# Oryza sativa Os10g0400800 protein (Os10g0400800) [Q338I8]

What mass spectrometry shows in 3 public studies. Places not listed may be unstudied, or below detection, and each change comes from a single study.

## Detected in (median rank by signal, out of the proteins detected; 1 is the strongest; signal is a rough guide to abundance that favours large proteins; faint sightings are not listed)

• seedling [no. 1400 of 4200 (1 study)]
• cultured cells [no. 1300 of 1900 (1 study)]
• leaf [no. 3100 of 10000 (1 study)]